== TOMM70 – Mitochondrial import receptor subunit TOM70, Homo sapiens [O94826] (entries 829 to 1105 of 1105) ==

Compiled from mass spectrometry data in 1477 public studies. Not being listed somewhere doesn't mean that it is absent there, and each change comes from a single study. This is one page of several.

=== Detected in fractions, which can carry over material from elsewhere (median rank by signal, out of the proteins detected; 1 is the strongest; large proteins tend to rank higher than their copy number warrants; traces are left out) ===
T47D cells, mitochondria | no. 110 of 2100 (1 study)
MOLM-13 cells, mitochondria | no. 120 of 2100 (1 study)
MDA-MB-231 cells, mitochondria | no. 120 of 2100 (1 study)
Caco-2 cells, membranes | no. 130 of 2600 (1 study)
Kelly cells, plasma membrane | no. 150 of 3400 (1 study)
HEK293T cells, mitochondria | no. 140 of 2800 (3 studies)
fibroblasts, mitochondria | no. 130 of 2300 (1 study)
HEK293 cells, mitochondria | no. 140 of 2900 (7 studies, 110 to 660)
lung adenocarcinoma cell lines, membranes | no. 130 of 2200 (1 study)
IMR-5 cells, plasma membrane | no. 190 of 4500 (1 study)
NCI-H358 tumoroids, extracellular matrix extract | no. 150 of 2500 (1 study)
iPSC-derived cortical neurons, insoluble fraction | no. 170 of 3200 (1 study)
SK-N-BE(2)-C cells, plasma membrane | no. 220 of 4900 (1 study)
fibroblasts, organelles | no. 270 of 6700 (1 study)
glioblastoma cells, mitochondria-associated membranes | no. 310 of 7500 (1 study)
SK-BR-3 cells, membranes | no. 180 of 2500 (1 study)
HepG2 cells, mitochondria | no. 160 of 1700 (1 study)
PNT2 cells, membranes | no. 210 of 3000 (1 study)
liver, mitochondria | no. 90 of 520 (1 study)
induced pluripotent stem cells, mitochondria-enriched membranes | no. 230 of 3300 (1 study)
retinal pigment epithelium, mitochondria-enriched fraction | no. 260 of 4100 (1 study)
substantia nigra, synaptosomes | no. 130 of 1100 (1 study)
fibroblasts, organelles (Homo sapiens with Murine respirovirus) | no. 340 of 6700 (1 study)
HAP1 cells, mitochondria | no. 220 of 2700 (1 study)
U2OS cells, mitochondria-enriched membranes | no. 270 of 3900 (1 study)
K562 cells, mitochondria insoluble fraction | no. 230 of 2700 (1 study)
neuroblastoma xenograft, plasma membrane | no. 290 of 4300 (1 study)
SH-SY5Y cells, plasma membrane | no. 310 of 4600 (1 study)
cerebral cortex, synaptosomes | no. 130 of 840 (1 study)
angular gyrus, Sarkosyl-soluble fraction | no. 300 of 4000 (1 study)
NB-EBC1 cells, plasma membrane | no. 330 of 5000 (1 study)
NLF cells, plasma membrane | no. 310 of 4300 (1 study)
K562 cells, NP-40-soluble fraction | no. 350 of 5400 (1 study)
rhabdomyosarcoma cells, membranes | no. 340 of 4500 (1 study)
HEK293F cells, microsomes | no. 320 of 3500 (1 study)
RPE1 cells, chromatin | no. 360 of 4600 (1 study)
HEK293 cells, nucleoplasm | no. 310 of 3400 (1 study)
MDS-L cells, nucleus | no. 270 of 2400 (1 study)
fibroblasts, mitochondria-enriched membranes | no. 310 of 3100 (1 study)
fibroblasts, nucleus | no. 450 of 6600 (1 study)
HCT116 cells, nucleus | no. 330 of 3500 (3 studies, 190 to 550)
fibroblasts, nucleus (Homo sapiens with Murine respirovirus) | no. 470 of 6600 (1 study)
IMR-90 cells, insoluble fraction | no. 500 of 7300 (1 study)
spinal cord, synaptoneurosomes | no. 450 of 5500 (1 study)
NGP cells, plasma membrane | no. 470 of 5500 (1 study)
adipocytes, mitochondria | no. 290 of 2000 (1 study)
HCT116 cells, membranes | no. 370 of 3100 (2 studies, 210 to 540)
angular gyrus, sarkosyl-insoluble fraction | no. 590 of 7500 (1 study)
metastatic melanoma tissue, extracellular vesicles | no. 540 of 6000 (1 study)
Huh7 cells, cytoplasm | no. 530 of 5700 (1 study)
middle frontal gyrus, membranes | no. 300 of 1700 (1 study)
MCF-12F cells, mitochondria | no. 330 of 2100 (1 study)
fetal cortex cerebroids, soluble ECM fraction | no. 390 of 2800 (1 study)
Ewing sarcoma xenograft tumors, plasma membrane (Homo sapiens with Mus musculus) | no. 320 of 1800 (1 study)
U2OS cells, mitochondrial membranes | no. 450 of 3600 (1 study)
cerebral cortex, microvessels | no. 590 of 6100 (1 study)
liver, microsomes | no. 470 of 3800 (1 study)
HEK293 cells, soluble fraction | no. 500 of 4300 (1 study)
myeloma cell lines, cell surface | no. 230 of 850 (1 study)
trophectoderm stem cells, nanovesicles | no. 360 of 2100 (1 study)
pancreatic cancer cell lines, nucleus | no. 440 of 2800 (1 study)
umbilical vein endothelial cells, mitochondria | no. 450 of 2900 (1 study)
fetal cortex cerebroids, insoluble extracellular matrix fraction | no. 430 of 2500 (1 study)
MIA PaCa-2 cells, membranes | no. 440 of 2300 (1 study)
K562 cells, mitochondria soluble fraction | no. 430 of 2200 (1 study)
NBL-S cells, plasma membrane | no. 650 of 4800 (1 study)
N/TERT keratinocytes, cell surface | no. 500 of 2800 (1 study)
plasma cells, cell surface | no. 560 of 3500 (1 study)
HCT116 cells, cytoplasm | no. 490 of 2700 (1 study)
HBEC34-KT cells, culture medium | no. 670 of 5000 (1 study)
umbilical vein endothelial cells, mitochondria (Homo sapiens with Acinetobacter baumannii) | no. 480 of 2600 (1 study)
kidney organoids, cellular fraction | no. 620 of 4100 (1 study)
NCI-H358 cells in decellularized lung scaffold, extracellular matrix extract (Homo sapiens with Rattus norvegicus) | no. 540 of 3000 (1 study)
RPMI 8226 cells, cell surface | no. 530 of 2900 (2 studies, 510 to 550)
pancreatic cancer cell lines, cell surface | no. 590 of 3600 (1 study)
BV-173 cells, cell surface | no. 500 of 2500 (1 study)
engineered vascular tissue, soluble extract | no. 910 of 8100 (1 study)
naive pluripotent stem cells, chromatin | no. 760 of 5600 (1 study)
liver, low-speed pellet | no. 620 of 3600 (1 study)
NCCIT cells, membranes | no. 600 of 3400 (1 study)
hippocampus, RIPA buffer extract | no. 660 of 4200 (1 study)
SUP-B15 cells, cell surface | no. 500 of 2300 (1 study)
K562 cells, lysosomes | no. 650 of 3700 (1 study)
myeloma plasma cells, cell surface | no. 490 of 2000 (1 study)
MDA-MB-231 cells, nucleus | no. 740 of 4600 (1 study)
HEK293T cells, FUS droplets | no. 540 of 2400 (1 study)
dermal fibroblasts, extracellular matrix | no. 410 of 1400 (1 study)
glomerulus, cellular fraction | no. 530 of 2300 (1 study)
iPSC-derived cardiac fibroblast matrix, decellularized extracellular matrix | no. 850 of 5700 (1 study)
RS4;11 cells, cell surface | no. 580 of 2600 (1 study)
retina, lysis buffer extract | no. 760 of 4400 (1 study)
L363 cells, cell surface | no. 620 of 3000 (1 study)
kidney organoids, extracellular matrix | no. 730 of 3500 (1 study)
Jurkat cells, nucleus | no. 540 of 1900 (1 study)
brain, sarkosyl-insoluble fraction | no. 620 of 2500 (1 study)
myoblasts, membranes | no. 700 of 3000 (1 study)
TOM-1 cells, cell surface | no. 630 of 2300 (1 study)
P493-6 cells, membranes | no. 690 of 2700 (1 study)
Huh7 cells, nucleus | no. 870 of 4200 (1 study)
iPSC-derived motor neurons, synaptosomes | no. 780 of 3300 (1 study)
AMO-1 cells, cell surface | no. 810 of 3300 (1 study)
KBM-7 cells, chromatin | no. 810 of 3200 (1 study)
foreskin fibroblasts, nucleus | no. 970 of 4500 (1 study)
BLaER1 cells, chromatin | no. 1000 of 4800 (1 study)
MRC-5 cells, membranes | no. 800 of 2800 (1 study)
T128 cells, cell surface | no. 810 of 2800 (1 study)
A549 cells, early endosomes (Homo sapiens with Influenza A virus) | no. 1300 of 7400 (1 study)
virions (Zaire ebolavirus with Homo sapiens) | no. 940 of 3300 (1 study)
white matter, extracellular vesicles | no. 990 of 3500 (1 study)
HEK293T cells, extracellular vesicles | no. 1100 of 4200 (1 study)
16HBE14o- cells, microvesicles | no. 1100 of 3800 (1 study)
engineered vascular tissue, ECM-enriched extract (guanidine) | no. 1600 of 7800 (1 study)
bronchial epithelial cells, mucus | no. 1100 of 4000 (1 study)
BEAS-2B cells, cytoplasm | no. 1100 of 3800 (1 study)
HEK293F cells, nucleus | no. 1400 of 5100 (1 study)
A549 cells, late endosomes (Homo sapiens with Influenza A virus) | no. 1900 of 7200 (1 study)
HEK293T cells, microsomes | no. 1900 of 6400 (1 study)

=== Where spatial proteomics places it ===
mitochondrion | U2OS cells, NCI-H1568 cells, NCI-H1975 cells, NCI-H2009 cells, NCI-H727 cells, Flp-In 293 cells, MRC-5 cells, fibroblasts, liver, HEK293 cells, SGBS adipocytes, THP-1 cells, iNeurons, iPSC-CMs, CFBE41o- cells, A549 cells

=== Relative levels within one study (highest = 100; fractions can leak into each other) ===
T47D cells 100, HCC1419 cells 96, BT-20 cells 71, SUM149PT cells 71, down to CAL-51 cells 54
HCC2157 cells 100, MDA-MB-231 cells 67, HCC1937 cells 66, SUM185PE cells 66, down to HCC1599 cells 52
hepatocytes 100, Kupffer cells 27, hepatic stellate cells 22, liver sinusoidal endothelial cells 14
Kasumi-1 cells 100, KG-1 cells 97, HL-60 cells 93, NB4 cells 87, down to OCI-AML3 cells 45
KYSE-270 cells 100, SU.86.86 cells 91, TT cells 81, COR-L24 cells 44
fractions of trophectoderm stem cells: nanovesicles 100, whole 26, extracellular vesicles 9
CAL-33 cells 100, SK-N-AS cells 90, HEK293T cells 56, Jurkat cells 28
adipocytes 100, white adipose tissue 80, stromal vascular fraction 36
HuH-1 cells 100, Huh7 cells 95, HepG2 cells 83, SNU-387 cells 79, down to HLF cells 38
SK-MEL-2 cells 100, BLM cells 86, NCI-H1975 cells 79, A431 cells 74, down to Jurkat cells 46
SW1990 cells 100, Panc 10.05 cells 94, PANC-1 cells 87, AsPC-1 cells 84, down to MIA PaCa-2 cells 51
HuH-1 cells 100, Huh7 cells 95, HepG2 cells 83, SNU-387 cells 77, down to HLF cells 38
fractions of MDA-MB-231 cells: large extracellular vesicles 100, blebbisomes 72, motile vesicles 37, small extracellular vesicles 29

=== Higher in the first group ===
PeS-9 (4 µM, 4 h) vs DMSO vehicle, in human 22Rv1 prostate cancer cells: 1.5x (n=3)
dBET6-resistant vs parental, in human A1847 ovarian cancer cells: 1.7x (n=4)
SARS-CoV-2 infection vs mock, in primary human brain astrocytes cultured from healthy cortical tissue: 1.3x (n=3)
HIV-1 and SARS-CoV-2 co-infection vs mock, in primary human brain astrocytes cultured from healthy cortical tissue: 1.7x (n=3)
adipogenic differentiation (14 days) vs undifferentiated, in human bone marrow-derived mesenchymal stromal cells expanded in culture: 2.2x (n=5)
neurons vs neural progenitor cells, in cortical neurons differentiated from human induced pluripotent stem cells vs neural progenitor cells differentiated from human induced pluripotent stem cells: 1.6x (n=6)
cortical organoids (IDMA medium) vs undifferentiated iPSCs, in 10-week cortical organoids differentiated from human induced pluripotent stem cells vs human induced pluripotent stem cells (UCLiOO017-A-1 line): 2.1x (n=3)
cortical organoids (BrainPhys medium) vs undifferentiated iPSCs, in 10-week cortical organoids differentiated from human induced pluripotent stem cells vs human induced pluripotent stem cells (UCLiOO017-A-1 line): 2.2x (n=3)
14 days of differentiation (PBS) vs undifferentiated, in human neural stem cells differentiated in culture for 14 days vs human neural stem cells in culture: 1.6x (n=3)
90 days of differentiation vs undifferentiated stem cells, in human neocortex-derived neuroepithelial stem cell cultures: 1.7x (n=3)
rosiglitazone vs solvent control, in adipocytes differentiated in culture from stromal vascular fraction cells of human subcutaneous adipose tissue: 2.1x (n=7)
V8 protease (24 h) vs vehicle control, in culture medium of human HaCaT keratinocytes: 2.1x (n=5)
MG132 vs DMSO in complete medium, in human HEK293T cells: 1.8x (n=4)
narciclasine (24 h) vs DMSO, in human HMC3 microglial cells: 1.5x (n=3)
MERS-CoV infection (24 h) vs mock, in human Huh7 hepatoma cells: 1.4x (n=3)
day 40 neurons vs undifferentiated iPSCs, in human iPSC-derived NGN2-induced glial-free excitatory neurons (igNeurons) differentiated from iPSCs: 2.6x (n=3)
JC polyomavirus infection (day 21) vs mock infection, in small extracellular vesicles from the supernatant of human iPSC-derived astrocytes: 1.6x (n=4)
day 60 vs day 5 of maturation, wild type, in human iPSC-derived cardiomyocytes: 2.3x (n=3)
day 7 of neuronal differentiation vs undifferentiated iPSCs, in human KOLF2.1J iPSCs differentiated into neurons in culture: 1.7x (n=5)
day 10 of neuronal differentiation vs undifferentiated iPSCs, in human KOLF2.1J iPSCs differentiated into neurons in culture: 1.7x (n=5)
day 14 of neuronal differentiation vs undifferentiated iPSCs, in human KOLF2.1J iPSCs differentiated into neurons in culture: 2.1x (n=5)
day 21 of neuronal differentiation vs undifferentiated iPSCs, in human KOLF2.1J iPSCs differentiated into neurons in culture: 2.4x (n=5)
day 28 of neuronal differentiation vs undifferentiated iPSCs, in human KOLF2.1J iPSCs differentiated into neurons in culture: 3x (n=5)
day 7 of differentiation vs day 0 iPSCs, in human Ff-I01 iPSCs differentiated into hepatocyte-like cells in 2D culture: 1.7x (n=3)
day 9 of differentiation vs day 0 iPSCs, in human Ff-I01 iPSCs differentiated into hepatocyte-like cells in 2D culture: 1.4x (n=3)
day 11 of differentiation vs day 0 iPSCs, in human Ff-I01 iPSCs differentiated into hepatocyte-like cells in 2D culture: 1.8x (n=3)
day 13 of differentiation vs day 0 iPSCs, in human Ff-I01 iPSCs differentiated into hepatocyte-like cells in 2D culture: 2.3x (n=3); this study has 2 more such comparisons
PMA vs untreated, in SNORD127-inactivated cells, in human K562 cells with SNORD127 gene inactivated: 1.6x (n=3)
hypoxia (1% O2, 48 h) vs normoxia at day 20, in iPSC-derived kidney organoids at day 20 of differentiation: 1.5x (n=4)
hepatocellular carcinoma vs intrahepatic cholangiocarcinoma on normal liver, in fresh-frozen tumour tissue from patients with liver or bile duct cancers: 2.6x (n=6)
lymphocyte-rich hepatocellular carcinoma vs adjacent normal tissue, in formalin-fixed paraffin-embedded liver tissue from patients with hepatocellular carcinoma: 1.6x (n=13)
doxycycline-induced EWSR1-FLI1 knockdown vs untreated, in human MHH-ES-1 Ewing sarcoma cells with doxycycline-inducible EWSR1-FLI1 shRNA: 1.7x (n=3)
acinar cell carcinoma vs normal, in formalin-fixed paraffin-embedded pancreas tissue from people: 2x (n=9)
retinoic acid in 10% FBS for 6 days vs undifferentiated, in human SH-SY5Y neuroblastoma cells: 2.3x (n=3)
2 days after wounding vs 1 day after wounding, in full-thickness skin biopsies from leg wounds of healthy older adults: 1.6x (n=14)
FB23-2 (8 µM, 24 h) vs DMSO, in patient-derived SU-DIPGXIII diffuse midline glioma cells: 1.7x (n=3)
oxaliplatin vs untreated, both with scramble siRNA, in human SW620 colorectal cancer cells: 1.6x (n=3)
SW620 vs SW480 cells, in human SW620 colorectal adenocarcinoma cells vs human SW480 colorectal adenocarcinoma cells: 1.4x (n=3)
chronic vs acute stimulation at day 6, in in vitro stimulated primary human T cells: 1.6x (n=3)
chronic vs acute stimulation at day 8, in in vitro stimulated primary human T cells: 1.8x (n=3)
PMA-differentiated M0 macrophages vs undifferentiated THP-1 monocytes, in PMA-differentiated human THP-1 macrophages vs human THP-1 cells: 1.6x (n=3)
H2O2 (60 min) vs untreated, in chromatin fraction of human U2OS cells: 2.5x (n=4)
TBXT-inhibiting DARPin D4 vs control DARPin E3_5, both with IGFBP3 knockout, in human UM-Chor1 chordoma cells expressing Cas9: 1.6x (n=3)

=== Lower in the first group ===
BT-549 triple-negative breast cancer cells vs non-tumorigenic MCF-10A cells, in human BT-549 breast cancer cells vs human MCF-10A breast epithelial cells: 1.7x (n=9)
3D bioreactor vs 2D plate culture, exomeres, in conditioned medium of human DiFi colorectal cancer cells: quantified only in Exomere 2D (n=3)
3D bioreactor vs 2D plate culture, supermeres, in conditioned medium of human DiFi colorectal cancer cells: quantified only in Supermere 2D (n=3)
embryoid bodies vs iPSCs, in embryoid bodies differentiated from human hi12 iPSCs vs human hi12 induced pluripotent stem cells: 1.4x (n=3)
embryoid body differentiation vs undifferentiated stem cells, in embryoid bodies differentiated from human HS980 embryonic stem cells vs human HS980 embryonic stem cells: 1.3x (n=3)
cerebral amyloid angiopathy vs non-demented controls (Braak 0-3), in frontal cortex tissue homogenates from human donors: 1.5x (n=5)
cysteine-free medium vs complete medium (24 h), in human HEK293T cells: 1.5x (n=4)
HNF4A DNA-binding domain deletion vs wild type, at day 9, in hepatic progenitor cells (day 9 of differentiation) derived from human embryonic stem cells: 1.6x (n=4)
HNF4A DNA-binding domain deletion vs wild type, at day 16, in immature hepatocytes (day 16 of differentiation) derived from human embryonic stem cells: 1.7x (n=4)
MYLIP knockdown vs non-targeting control, in lysosomes isolated by Lyso-IP from human K562 CRISPRi cells (total lysosomal extract): 1.4x (n=3)
day 34 vs day 22 of differentiation, in kidney organoids differentiated from human induced pluripotent stem cells: 1.7x (n=3)
severe alcohol-related hepatitis vs healthy liver, in RIPA-soluble protein fraction of human liver tissue: 1.6x (n=11)
MDA-MB-231 triple-negative breast cancer cells vs non-tumorigenic MCF-10A cells, in human MDA-MB-231 breast cancer cells vs human MCF-10A breast epithelial cells: 1.7x (n=9)
formalin-fixed paraffin-embedded vs fresh frozen preservation, in WHO grade I meningioma tumour tissue from patients: 2.2x (n=8)
neural progenitor cells vs pluripotent stem cells, in neural progenitor cells differentiated from human induced pluripotent stem cells vs human induced pluripotent stem cells: 1.5x (n=6)
pancreatoblastoma vs acinar cell carcinoma, in formalin-fixed paraffin-embedded pancreas tissue from people: 2.5x (n=10)
5 uM brequinar (24 h) vs DMSO, in human PaTu-8902 pancreatic cancer cells: 1.4x (n=3)
periprosthetic joint infection vs non-infectious arthroplasty failure, in sonicate fluid from arthroplasty components removed at revision surgery from people: 3.1x (n=24)
MZ1-resistant vs parental, in human SUM159 breast cancer cells: 1.5x (n=4)
temozolomide for 6 days vs untreated, in human U251 glioblastoma cells under continuous temozolomide treatment: 1.6x (n=5)

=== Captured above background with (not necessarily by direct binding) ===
FLAG-AK2 pull-down vs empty vector pull-down, both SDA crosslinked in cells, in anti-FLAG pull-downs from human 293 cells transfected with FLAG-AK2 vs anti-FLAG pull-downs from human 293 cells transfected with empty vector: 2.8x (n=3)
FLAG-SPSB1 pull-down vs empty vector pull-down, in anti-FLAG pull-downs from human 293FT cells: 9.1x (n=4)
HA-SARS-CoV ORF9b pull-down vs control pull-down, in anti-HA pull-downs from human A549 cells expressing HA-tagged viral proteins: 2200x (n=4)
biotin-labelled surface pull-down vs no-biotin control, in surface-biotinylated proteins from immortalized human astrocyte cell line: quantified only in Astro biotin (n=3)
ppsHA pull-down vs biotin alone, in pull-downs with NeutrAvidin beads from lysates of human bone marrow stromal cells: 2.1x (n=5)
APEX-KCNK3 pull-down vs YFP or empty-vector control, in streptavidin pull-downs of biotinylated proteins from human cells expressing APEX constructs: quantified only in APEX-KCNK3 (n=3)
PHB2-BirA*-Flag pull-down vs BirA*-Flag alone, in streptavidin pull-downs from human cultured cells expressing BirA*-Flag fusions: 4.1x (n=3)
TXNDC15-GFP pull-down vs control IP, in GFP pull-downs from human cultured epithelial cells: 77x (n=2)
TOM20-miniTurbo BioID vs CPT1A-miniTurbo BioID control, in streptavidin pull-downs of biotinylated proteins from human HCT116 cells expressing endogenous miniTurbo fusions: 3.7x (n=2)
APEX2-ULK1 vs APEX2 alone, both with non-targeting siRNA, in APEX2 proximity-labelling streptavidin pull-downs from human HEK293 Flp-In T-REx cells: 3.8x (n=3)
FLAG-TOM20 pull-down vs control pull-down, in anti-FLAG pull-downs of mitochondria from human HEK293 Flp-In T-REx cells: 4.8x (n=4)
CPOX-HA pull-down vs mock, in anti-HA pull-downs from human HEK293 cells: 3.1x (n=4)
anti-SSBP1 antibody vs control IgG, in antibody-guided proximity-labeling pull-downs from human HEK293T cells: 23x (n=3)
anti-TOMM20 antibody vs control IgG, in antibody-guided proximity-labeling pull-downs from human HEK293T cells: 35x (n=3)
ALFA-calnexin pull-down vs empty vector pull-down, in anti-ALFA pull-downs from human HEK293T CNX knockout cells: quantified only in ALFA-CNX (n=3)
ARL6IP1-FAM134B heterodimer (V1-ARL6IP1/V2-FAM134B) pull-down vs Venus control, in GFP-Trap pull-downs from human HEK293T cells transiently expressing split-Venus constructs: 2.3x (n=3)
FAM134C homodimer pull-down vs Venus fragments alone, in anti-GFP pull-downs from human HEK293T cells transiently expressing split-Venus fragments: quantified only in FAM134C homodimer (n=3)
Af1521 beads vs empty beads, with macrodomain 1 mutant PARP14 expressed, in Af1521 macrodomain pull-downs from human HEK293T cells expressing YFP-PARP14 vs empty control-bead pull-downs from human HEK293T cells expressing YFP-PARP14: 2.4x (n=5, technical repeats)
TOMM22-FLAG pull-down vs empty vector control, in anti-FLAG pull-downs from mitochondria of human HEK293T cells: 3.5x (n=3)
TOMM22-FLAG pull-down vs empty vector pull-down, in anti-FLAG pull-downs from mitochondria of human HEK293T cells: 4.1x (n=4)
TOMM22-FLAG pull-down vs empty vector pull-down, both after tBu-PhoX crosslinking, in anti-FLAG pull-downs from mitochondria of human HEK293T cells: 54x (n=5)
SunTag-tagged PFN1 C71G vs untagged PFN1 C71G, in streptavidin pull-downs from methanol-fixed human HEK293T cells expressing profilin 1 variants, labelled in trans with antibody-APEX2: 4.5x (n=3)
SunTag-tagged PFN1 M114T vs untagged PFN1 M114T, in streptavidin pull-downs from methanol-fixed human HEK293T cells expressing profilin 1 variants, labelled in trans with antibody-APEX2: 4.3x (n=3)
SunTag-tagged PFN1 G118V vs untagged PFN1 G118V, in streptavidin pull-downs from methanol-fixed human HEK293T cells expressing profilin 1 variants, labelled in trans with antibody-APEX2: 2.4x (n=3)
AFG3L2-His pull-down vs cells without His-tagged bait, in anti-His pull-downs from human HEK293T Flp-In T-REx cells after DSP cross-linking and digitonin lysis: 2.5x (n=4)
mEGFP-SEC22B pull-down vs mEGFP alone pull-down, in GFP-Trap pull-downs from lentivirally transduced human HUVECs: 8.9x (n=3)
surface biotinylation pull-down vs non-biotinylated control, in KMT2A-rearranged B-cell precursor acute lymphoblastic leukemia patient-derived xenograft cells isolated from spleens of NSG mice: 3.5x (n=11)
OB-b3 probe vs parent compound OB-b alone, in streptavidin-type (NeutrAvidin) enrichment of probe-labelled proteins from human SJSA-1 cells: quantified only in probe (n=4)
UVC-irradiated EdU-labelled vs UVC-irradiated unlabelled, in anti-EdU/streptavidin pull-downs of repaired chromatin from hTert-immortalised human skin fibroblasts: 2x (n=3)
APEX2-ULK1 wild type vs APEX2 alone, both tethered to mitochondria, in APEX2 proximity-labelling streptavidin pull-downs from human U2OS Flp-In T-REx cells expressing mitochondria-anchored FRB-FIS1: 3.7x (n=3)
APEX2-ULK1-K46I vs APEX2 alone, both tethered to mitochondria, in APEX2 proximity-labelling streptavidin pull-downs from human U2OS Flp-In T-REx cells expressing mitochondria-anchored FRB-FIS1: 6.8x (n=3)
surface-biotinylated capture vs control capture, hypoxia, in streptavidin pull-downs from human U87MG glioma cells: quantified only in Surface hypoxia (n=3)
endocytosed biotinylated capture vs control capture, normoxia, in streptavidin pull-downs from human U87MG glioma cells: 4.4x (n=3)

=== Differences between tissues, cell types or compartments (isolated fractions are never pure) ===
late vs early endosomes, infected without amphotericin B, in Homo sapiens A549 cells: 1.6x lower (n=3)
primary adipocytes vs stromal vascular fraction, in Homo sapiens: 2.8x higher (n=7)
density fraction 8 vs fraction 1, in extracellular vesicles isolated by density gradient from postmortem brain tissue of individuals with Alzheimer's disease: 2.6x higher (n=5)
immune-enriched vs tumor-enriched cellular neighborhood, in archival FFPE triple-negative breast cancer tissue, laser-microdissected cellular neighborhoods: 2.3x lower (n=4)
membrane/organelle fraction vs cytosol, resting cells, in Homo sapiens CD4+ T cells: 4.1x higher (n=3)
nucleus vs cytoplasm in mock-infected cells, in Homo sapiens cultured cells: 3.1x lower (n=4)
nuclear vs cytoplasmic fraction, mock-infected, in Homo sapiens foreskin fibroblasts: 2.6x higher (n=3)
HCT116 vs HCT15 cells, both with BSA vehicle, in Homo sapiens: 1.6x higher (n=6)
nuclear fraction vs cytoplasmic fraction, in Homo sapiens HEK293F cells: 2.1x higher (n=4)
microsomes vs cell lysate, in human HEK293T cells expressing cleavable epitope-tagged SEC61b: 2.5x lower (n=3)
hepatic stellate cells vs hepatocytes, in Homo sapiens: 4.4x lower (n=3)
HepG2 cells vs PH5CH hepatocytes, in Homo sapiens: 1.6x higher (n=3)
HT-29 cells vs iPSCs, in Homo sapiens: 1.4x higher (n=3)
30,000 g pellet vs 10,000 g pellet, in extracellular vesicles from conditioned medium of human Jurkat cells: 2.7x lower (n=3)
100,000 g pellet vs 10,000 g pellet, in extracellular vesicles from conditioned medium of human Jurkat cells: 8x lower (n=3)
liver sinusoidal endothelial cells vs hepatocytes, in Homo sapiens: 6.9x lower (n=3)
low-density vs normal-density neutrophils, both from G-CSF-treated donors, in Homo sapiens: 2.2x higher (n=6)
MCF-7 vs HEK293 cells, in Homo sapiens: 1.5x higher (n=3)
monocytes vs CD8+ T cells, in Homo sapiens: 1.9x lower (n=4)
nucleus vs whole cell input, in human neural stem cells: 1.5x lower (n=4)
hSYN1::dTomato+ neurons vs SOX2::EGFP+ progenitors at day 40, in Homo sapiens: 1.6x higher (n=3)
hSYN1::dTomato+ neurons vs SOX2::EGFP+ progenitors at day 60, in Homo sapiens: 1.7x higher (n=3)
hSYN1::dTomato+ neurons vs SOX2::EGFP+ progenitors at day 90, in Homo sapiens: 1.7x higher (n=3)
hSYN1::dTomato+ neurons vs SOX2::EGFP+ progenitors at day 120, in Homo sapiens: 1.6x higher (n=3)
stroma vs tumor epithelium, in Homo sapiens: 4x lower (n=15)
PC3 vs 22RV1 cells, both vehicle controls in full medium, in Homo sapiens: 1.8x higher (n=2)
subacromial bursa vs supraspinatus tendon, in Homo sapiens: 1.6x higher (n=7)
small extracellular vesicles vs cell lysate, in human SW480 colorectal cancer cells: quantified only in SW480 lysate (n=3)
small membrane-bound remnants vs cell lysate, in human SW480 colorectal cancer cells: 2.2x lower (n=3)
small membrane-bound remnants vs cell lysate, in human SW620 colorectal cancer cells: quantified only in SW620 lysate (n=3)
extruded nanovesicles vs whole cell lysate, in Homo sapiens trophectoderm stem cells: 3.1x higher (n=5)
extracellular vesicles vs whole cell lysate, in Homo sapiens trophectoderm stem cells: 2.7x lower (n=6)
whole adipose tissue vs stromal vascular fraction, in Homo sapiens: 2.2x higher (n=7)
white matter vs cortex in control brain, in laser-microdissected formalin-fixed post-mortem human brain tissue: 1.9x lower (n=3)

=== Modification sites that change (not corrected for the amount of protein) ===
K278 acetylation (O94826): KANSL2 knockout vs wild type, in human JJN3 multiple myeloma cells: 1.4x lower (n=4)
K300 GlyGly(K) remnant of ubiquitin and ISG15 conjugation (O94826): ISG15 knockdown vs control, in lipid droplets isolated from oleic acid-treated, Mycobacterium tuberculosis-infected human THP-1 macrophages: quantified only in Control (n=3)
S91 phosphorylation (O94826): SARS-CoV-2 infection (24 h) vs mock, in human A549-ACE2 cells: 1.5x lower (n=3)
S91 phosphorylation (O94826): osimertinib-resistant AZR4 vs sensitive parental, both treated with 50 nM osimertinib for 1 h, in human H1975 lung adenocarcinoma cells: 2.2x lower (n=3)
S91 phosphorylation (O94826): activation for 15 min vs unstimulated, in human Jurkat T cells: 3.5x higher (n=3)
S91 phosphorylation (O94826): activation for 6 h vs unstimulated, in human Jurkat T cells: 4.5x higher (n=3)
S91 phosphorylation (O94826): activation for 18 h vs unstimulated, in human Jurkat T cells: 2.8x higher (n=3)
S91 phosphorylation (O94826): overnight delay vs direct processing, both snap-frozen, in mononuclear cells from acute myeloid leukemia patient blood, snap-frozen: 2.5x lower (n=2)
S91 phosphorylation (O94826): 500 nM HSND80 (24 h) vs DMSO, in human MDA-MB-231 breast cancer cells: 1.6x higher (n=4)
S91 phosphorylation (O94826): DYRK1A(WT)-SFB overexpression vs parental, in human RPE-1 retinal pigment epithelial cells: 1.6x higher (n=4)
S91 phosphorylation (O94826): kinase-dead DYRK1A(K188R)-SFB vs wild-type DYRK1A-SFB overexpression, in human RPE-1 retinal pigment epithelial cells: 1.7x lower (n=4)
S91 phosphorylation (O94826): differentiated adipocytes (solvent) vs preadipocytes, in differentiated human SGBS adipocytes at day 12 vs human SGBS preadipocytes: 6.4x higher (n=4)
S96 phosphorylation (O94826): 10% serum (10 min) vs untreated, in human cardiac myocytes (HCM) in culture: 5.5x higher (n=4)
S96 phosphorylation (O94826): DYRK1A(WT)-SFB overexpression vs parental, in human RPE-1 retinal pigment epithelial cells: 1.6x higher (n=4)
S96 phosphorylation (O94826): kinase-dead DYRK1A(K188R)-SFB vs wild-type DYRK1A-SFB overexpression, in human RPE-1 retinal pigment epithelial cells: 1.9x lower (n=4)
T85 phosphorylation (O94826): monkeypox virus infection (12 h) vs mock, in human foreskin fibroblast HFF-1 cells: quantified only in mock 12 h (n=5)